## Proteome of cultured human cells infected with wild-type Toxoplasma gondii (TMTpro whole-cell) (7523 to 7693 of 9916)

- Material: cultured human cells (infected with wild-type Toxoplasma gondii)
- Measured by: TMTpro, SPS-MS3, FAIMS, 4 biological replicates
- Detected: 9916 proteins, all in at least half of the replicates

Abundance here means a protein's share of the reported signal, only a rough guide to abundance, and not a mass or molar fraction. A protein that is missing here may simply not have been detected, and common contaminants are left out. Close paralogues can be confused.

7523. NIBAN1 Protein Niban 1 from Homo sapiens: 6.4 ppm
7524. VTI1A Vesicle transport through interaction with t-SNAREs homolog 1A from Homo sapiens: 6.4 ppm
7525. TGGT1_251600 Putative IMP4 family U3 small nucleolar ribonucleoprotein (snoRNP) from Toxoplasma gondii: 6.4 ppm
7526. CASP3 Caspase-3 from Homo sapiens: 6.4 ppm
7527. IGSF8 Immunoglobulin superfamily member 8 from Homo sapiens: 6.4 ppm
7528. TGGT1_273995 CSD domain-containing protein from Toxoplasma gondii: 6.4 ppm
7529. SLF2 SMC5-SMC6 complex localization factor protein 2 from Homo sapiens: 6.4 ppm
7530. FUCA1 Tissue alpha-L-fucosidase from Homo sapiens: 6.4 ppm
7531. EPHA7 Ephrin type-A receptor 7 from Homo sapiens: 6.4 ppm
7532. FAM171A1 Protein FAM171A1 from Homo sapiens: 6.4 ppm
7533. TGGT1_261620 Uncharacterized protein from Toxoplasma gondii: 6.3 ppm
7534. HAUS3 HAUS augmin-like complex subunit 3 from Homo sapiens: 6.3 ppm
7535. TGGT1_215930 Mediator complex subunit MED21 from Toxoplasma gondii: 6.3 ppm
7536. TGGT1_247390 ATPase, AAA family protein from Toxoplasma gondii: 6.3 ppm
7537. BRAP BRCA1-associated protein from Homo sapiens: 6.3 ppm
7538. TGGT1_266410 Transmembrane protein from Toxoplasma gondii: 6.3 ppm
7539. TGGT1_242460 Mitochondrial carrier superfamily protein from Toxoplasma gondii: 6.3 ppm
7540. FBLN1 Fibulin-1 from Homo sapiens: 6.3 ppm
7541. BCL7B B-cell CLL/lymphoma 7 protein family member B from Homo sapiens: 6.3 ppm
7542. CLMP CXADR-like membrane protein from Homo sapiens: 6.3 ppm
7543. ZNF629 Zinc finger protein 629 from Homo sapiens: 6.3 ppm
7544. AKR7A2 Aflatoxin B1 aldehyde reductase member 2 from Homo sapiens: 6.3 ppm
7545. NDRG1 Protein NDRG1 from Homo sapiens: 6.3 ppm
7546. TGGT1_265770 Uncharacterized protein from Toxoplasma gondii: 6.3 ppm
7547. CNNM3 Metal transporter CNNM3 from Homo sapiens: 6.3 ppm
7548. DERL1 Derlin-1 from Homo sapiens: 6.3 ppm
7549. NT5DC3 5'-nucleotidase domain-containing protein 3 from Homo sapiens: 6.3 ppm
7550. TGGT1_311690 UBA/TS-N domain-containing protein from Toxoplasma gondii: 6.3 ppm
7551. TGGT1_298980 RNA pseudouridine synthase superfamily protein from Toxoplasma gondii: 6.3 ppm
7552. PRKRIP1 PRKR-interacting protein 1 from Homo sapiens: 6.3 ppm
7553. TGGT1_267840 ER membrane protein complex subunit 2 from Toxoplasma gondii: 6.3 ppm
7554. DTL Denticleless protein homolog from Homo sapiens: 6.3 ppm
7555. PDPR Pyruvate dehydrogenase phosphatase regulatory subunit, mitochondrial from Homo sapiens: 6.3 ppm
7556. POLG DNA polymerase subunit gamma-1 from Homo sapiens: 6.3 ppm
7557. METTL15 12S rRNA N(4)-cytidine methyltransferase METTL15 from Homo sapiens: 6.3 ppm
7558. SMG9 Nonsense-mediated mRNA decay factor SMG9 from Homo sapiens: 6.3 ppm
7559. NMD3 60S ribosomal export protein NMD3 from Homo sapiens: 6.3 ppm
7560. TGGT1_248680 Uncharacterized protein from Toxoplasma gondii: 6.3 ppm
7561. KXD1 KxDL motif-containing protein 1 from Homo sapiens: 6.3 ppm
7562. PIEZO1 Piezo-type mechanosensitive ion channel component 1 from Homo sapiens: 6.3 ppm
7563. INTS1 Integrator complex subunit 1 from Homo sapiens: 6.2 ppm
7564. TGGT1_231790 FAM13A-like domain-containing protein from Toxoplasma gondii: 6.2 ppm
7565. THEM4 Acyl-coenzyme A thioesterase THEM4 from Homo sapiens: 6.2 ppm
7566. TGGT1_232750 Putative 23S rRNA (Adenine(1618)-N(6))-methyltransferase from Toxoplasma gondii: 6.2 ppm
7567. ATPSCKMT ATP synthase subunit C lysine N-methyltransferase from Homo sapiens: 6.2 ppm
7568. PPP1R8 Nuclear inhibitor of protein phosphatase 1 from Homo sapiens: 6.2 ppm
7569. TGGT1_268000 KIF-binding protein from Toxoplasma gondii: 6.2 ppm
7570. TGGT1_209630 Uncharacterized protein from Toxoplasma gondii: 6.2 ppm
7571. TGGT1_201220 Zinc finger protein from Toxoplasma gondii: 6.2 ppm
7572. TGGT1_254710 Serine esterase (DUF676) protein from Toxoplasma gondii: 6.2 ppm
7573. ARFGAP3 ADP-ribosylation factor GTPase-activating protein 3 from Homo sapiens: 6.2 ppm
7574. DENND4C DENN domain-containing protein 4C from Homo sapiens: 6.2 ppm
7575. YKT6 Synaptobrevin homolog YKT6 from Homo sapiens: 6.2 ppm
7576. GMFB Glia maturation factor beta from Homo sapiens: 6.2 ppm
7577. TGGT1_230910 Transmembrane protein from Toxoplasma gondii: 6.2 ppm
7578. TGGT1_251610 Uncharacterized protein from Toxoplasma gondii: 6.2 ppm
7579. EML3 Echinoderm microtubule-associated protein-like 3 from Homo sapiens: 6.2 ppm
7580. MTFR1L Mitochondrial fission regulator 1-like from Homo sapiens: 6.2 ppm
7581. ATF6 Cyclic AMP-dependent transcription factor ATF-6 alpha from Homo sapiens: 6.2 ppm
7582. TGGT1_264010 U4/U6.U5 small nuclear ribonucleoprotein 27kDa protein domain-containing protein from Toxoplasma gondii: 6.2 ppm
7583. NAT14 Probable N-acetyltransferase 14 from Homo sapiens: 6.2 ppm
7584. F8A1 40-kDa huntingtin-associated protein from Homo sapiens: 6.2 ppm
7585. TGGT1_250800 AP2 domain transcription factor AP2XII-8 from Toxoplasma gondii: 6.2 ppm
7586. TYK2 Non-receptor tyrosine-protein kinase TYK2 from Homo sapiens: 6.2 ppm
7587. YY1 Transcriptional repressor protein YY1 from Homo sapiens: 6.2 ppm
7588. TGGT1_240380 Clu domain-containing protein from Toxoplasma gondii: 6.2 ppm
7589. TGGT1_262780 FHA domain-containing protein from Toxoplasma gondii: 6.2 ppm
7590. TMEM248 Transmembrane protein 248 from Homo sapiens: 6.2 ppm
7591. TWNK Twinkle mtDNA helicase from Homo sapiens: 6.2 ppm
7592. TGGT1_216750 Paf1/RNA polymerase II complex component LEO1 from Toxoplasma gondii: 6.2 ppm
7593. RAB33B Ras-related protein Rab-33B from Homo sapiens: 6.2 ppm
7594. C11orf68 UPF0696 protein C11orf68 from Homo sapiens: 6.2 ppm
7595. TGGT1_257330 Uncharacterized protein from Toxoplasma gondii: 6.2 ppm
7596. KIAA1143 Uncharacterized protein KIAA1143 from Homo sapiens: 6.2 ppm
7597. TGGT1_247530 Uncharacterized protein from Toxoplasma gondii: 6.2 ppm
7598. ATF6B Cyclic AMP-dependent transcription factor ATF-6 beta from Homo sapiens: 6.2 ppm
7599. DNAJC12 DnaJ homolog subfamily C member 12 from Homo sapiens: 6.2 ppm
7600. STARD7 StAR-related lipid transfer protein 7, mitochondrial from Homo sapiens: 6.2 ppm
7601. LRP10 Low-density lipoprotein receptor-related protein 10 from Homo sapiens: 6.1 ppm
7602. PDXP Chronophin from Homo sapiens: 6.1 ppm
7603. NUBP2 Cytosolic Fe-S cluster assembly factor NUBP2 from Homo sapiens: 6.1 ppm
7604. EBAG9 Receptor-binding cancer antigen expressed on SiSo cells from Homo sapiens: 6.1 ppm
7605. GPR180 Integral membrane protein GPR180 from Homo sapiens: 6.1 ppm
7606. TGGT1_275330 Ribosomal protein RPL29 from Toxoplasma gondii: 6.1 ppm
7607. TGGT1_236790 Uncharacterized protein from Toxoplasma gondii: 6.1 ppm
7608. FEM1C/FEM1A Protein fem-1 homolog C from Homo sapiens: 6.1 ppm
7609. PDK3 [Pyruvate dehydrogenase (acetyl-transferring)] kinase isozyme 3, mitochondrial from Homo sapiens: 6.1 ppm
7610. ADIPOR1 Adiponectin receptor protein 1 from Homo sapiens: 6.1 ppm
7611. TGGT1_262750 Putative histone lysine methyltransferase, SET from Toxoplasma gondii: 6.1 ppm
7612. SH3BP5 SH3 domain-binding protein 5 from Homo sapiens: 6.1 ppm
7613. FAM107B Protein FAM107B from Homo sapiens: 6.1 ppm
7614. CARD19 Caspase recruitment domain-containing protein 19 from Homo sapiens: 6.1 ppm
7615. TGGT1_278020 Uncharacterized protein from Toxoplasma gondii: 6.1 ppm
7616. TGGT1_232310 Endonuclease/exonuclease/phosphatase family protein from Toxoplasma gondii: 6.1 ppm
7617. TGGT1_254230 Uncharacterized protein from Toxoplasma gondii: 6.1 ppm
7618. TGGT1_233430 Uncharacterized protein from Toxoplasma gondii: 6.1 ppm
7619. KIFC3 Kinesin-like protein KIFC3 from Homo sapiens: 6.1 ppm
7620. TGGT1_290580 ATP-binding cassette G family transporter ABCG89 from Toxoplasma gondii: 6.1 ppm
7621. SKIC3 Superkiller complex protein 3 from Homo sapiens: 6.1 ppm
7622. E2F6 Transcription factor E2F6 from Homo sapiens: 6.1 ppm
7623. TGGT1_312700 Alpha/beta hydrolase family protein from Toxoplasma gondii: 6.1 ppm
7624. SLC25A15 Mitochondrial ornithine transporter 1 from Homo sapiens: 6.1 ppm
7625. TGGT1_288270 Uncharacterized protein from Toxoplasma gondii: 6.1 ppm
7626. BAG1 BAG family molecular chaperone regulator 1 from Homo sapiens: 6.1 ppm
7627. NCDN Neurochondrin from Homo sapiens: 6.1 ppm
7628. CRIPT Cysteine-rich PDZ-binding protein from Homo sapiens: 6.1 ppm
7629. SELENOH Selenoprotein H from Homo sapiens: 6.1 ppm
7630. NARS2 Asparaginyl-tRNA synthetase from Homo sapiens: 6.1 ppm
7631. RIPOR1 Rho family-interacting cell polarization regulator 1 from Homo sapiens: 6.1 ppm
7632. TGGT1_258690 5-aminolevulinate synthase from Toxoplasma gondii: 6 ppm
7633. ZNF460 Zinc finger protein 460 from Homo sapiens: 6 ppm
7634. TMEM223 Transmembrane protein 223 from Homo sapiens: 6 ppm
7635. TGGT1_269000 ABC transporter family protein from Toxoplasma gondii: 6 ppm
7636. SNX9 Sorting nexin-9 from Homo sapiens: 6 ppm
7637. ATXN3 Ataxin-3 from Homo sapiens: 6 ppm
7638. SOWAHC Ankyrin repeat domain-containing protein SOWAHC from Homo sapiens: 6 ppm
7639. TGGT1_265240 Transmembrane protein from Toxoplasma gondii: 6 ppm
7640. POLR3D DNA-directed RNA polymerase III subunit RPC4 from Homo sapiens: 6 ppm
7641. SPG7 Mitochondrial inner membrane m-AAA protease component paraplegin from Homo sapiens: 6 ppm
7642. ELF1 ETS-related transcription factor Elf-1 from Homo sapiens: 6 ppm
7643. SCAMP3 Secretory carrier-associated membrane protein 3 from Homo sapiens: 6 ppm
7644. ZIC2 Zinc finger protein ZIC 2 from Homo sapiens: 6 ppm
7645. TGGT1_242260 Uncharacterized protein from Toxoplasma gondii: 6 ppm
7646. LDLR Low-density lipoprotein receptor from Homo sapiens: 6 ppm
7647. TGGT1_318480 SWI2/SNF2-containing protein RAD5 from Toxoplasma gondii: 6 ppm
7648. H1-0 Histone H1.0 from Homo sapiens: 6 ppm
7649. GPSM1 G-protein-signaling modulator 1 from Homo sapiens: 6 ppm
7650. IRF2 Interferon regulatory factor 2 from Homo sapiens: 6 ppm
7651. TGGT1_243210 DUF862 domain-containing protein from Toxoplasma gondii: 6 ppm
7652. FAM193A Protein FAM193A from Homo sapiens: 6 ppm
7653. HSPA2 Heat shock-related 70 kDa protein 2 from Homo sapiens: 5.9 ppm
7654. NUP42 Nucleoporin NUP42 from Homo sapiens: 5.9 ppm
7655. GRAMD1A Protein Aster-A from Homo sapiens: 5.9 ppm
7656. TGGT1_258640 Adenylate kinase superfamily protein from Toxoplasma gondii: 5.9 ppm
7657. TGGT1_314080 Uncharacterized protein from Toxoplasma gondii: 5.9 ppm
7658. TGGT1_218070 Nucleolar complex-associated protein 3 N-terminal domain-containing protein from Toxoplasma gondii: 5.9 ppm
7659. RIMOC1 RAB7A-interacting MON1-CCZ1 complex subunit 1 from Homo sapiens: 5.9 ppm
7660. TGGT1_221720 Uncharacterized protein from Toxoplasma gondii: 5.9 ppm
7661. FAM120B Constitutive coactivator of peroxisome proliferator-activated receptor gamma from Homo sapiens: 5.9 ppm
7662. TNKS/TNKS2 Poly [ADP-ribose] polymerase tankyrase-1 from Homo sapiens: 5.9 ppm
7663. EPS8 Epidermal growth factor receptor kinase substrate 8 from Homo sapiens: 5.9 ppm
7664. ZCCHC14 Zinc finger CCHC domain-containing protein 14 from Homo sapiens: 5.9 ppm
7665. TGGT1_314830 Splicing factor subunit from Toxoplasma gondii: 5.9 ppm
7666. HAUS4 HAUS augmin-like complex subunit 4 from Homo sapiens: 5.9 ppm
7667. STK10 Serine/threonine-protein kinase 10 from Homo sapiens: 5.9 ppm
7668. ATP6V1F V-type proton ATPase subunit F from Homo sapiens: 5.9 ppm
7669. TGGT1_221690 Uncharacterized protein from Toxoplasma gondii: 5.9 ppm
7670. VPS51 Vacuolar protein sorting-associated protein 51 homolog from Homo sapiens: 5.9 ppm
7671. SLC44A2 Choline transporter-like protein 2 from Homo sapiens: 5.9 ppm
7672. UBXN6 UBX domain-containing protein 6 from Homo sapiens: 5.9 ppm
7673. CRLF3 Cytokine receptor-like factor 3 from Homo sapiens: 5.9 ppm
7674. TGGT1_253880 Elongation of fatty acids protein from Toxoplasma gondii: 5.9 ppm
7675. TGGT1_251840 Uncharacterized protein from Toxoplasma gondii: 5.9 ppm
7676. DDAH1 N(G),N(G)-dimethylarginine dimethylaminohydrolase 1 from Homo sapiens: 5.9 ppm
7677. TGGT1_277510 Cytoplasmic dynein intermediate chain from Toxoplasma gondii: 5.9 ppm
7678. TGGT1_297845 Uncharacterized protein from Toxoplasma gondii: 5.9 ppm
7679. CCDC43 Coiled-coil domain-containing protein 43 from Homo sapiens: 5.8 ppm
7680. TATDN3 Deoxyribonuclease TATDN3 from Homo sapiens: 5.8 ppm
7681. EIF1AD Probable RNA-binding protein EIF1AD from Homo sapiens: 5.8 ppm
7682. ESPL1 Separin from Homo sapiens: 5.8 ppm
7683. GTF2H2C/GTF2H2 General transcription factor IIH subunit 2-like protein from Homo sapiens: 5.8 ppm
7684. TGGT1_212800 Ppg3 from Toxoplasma gondii: 5.8 ppm
7685. SRSF8 Serine/arginine-rich splicing factor 8 from Homo sapiens: 5.8 ppm
7686. TGGT1_216460 Transmembrane protein from Toxoplasma gondii: 5.8 ppm
7687. SREBF2 Sterol regulatory element-binding protein 2 from Homo sapiens: 5.8 ppm
7688. HPF1 Histone PARylation factor 1 from Homo sapiens: 5.8 ppm
7689. TGGT1_234970 Tyrosine kinase-like (TKL) protein from Toxoplasma gondii: 5.8 ppm
7690. TGGT1_316470 Uncharacterized protein from Toxoplasma gondii: 5.8 ppm
7691. MRPS33 Small ribosomal subunit protein mS33 from Homo sapiens: 5.8 ppm
7692. GLT8D2 Glycosyltransferase 8 domain-containing protein 2 from Homo sapiens: 5.8 ppm
7693. PDE4D 3',5'-cyclic-AMP phosphodiesterase 4D from Homo sapiens: 5.8 ppm